rpoF (RNA polymerase sigma factor) in Staphylococcus aureus

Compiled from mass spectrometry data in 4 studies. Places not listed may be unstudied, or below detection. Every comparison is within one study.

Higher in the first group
• Stk1 (pknB) disruption vs control sdrE disruption — Staphylococcus aureus USA300 JE2 transposon mutants grown overnight in Todd Hewitt broth — 2.1× (n=4)

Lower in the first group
• 6 µM L15 (5 h) vs DMSO — Staphylococcus aureus USA300 Lac (JE2) cells — 2.4× (n=4)
• 16 h vs 3 h of growth — cells of Staphylococcus aureus USA300 LAC grown in TSB — 1.5× (n=4)
• growth on bovine serum vs growth on BHI — Staphylococcus aureus JE2 (MRSA) cultures grown on agar — 3.4× (n=5)
• growth in milk vs growth on BHI — Staphylococcus aureus JE2 (MRSA) cultures grown on agar — 2.7× (n=5)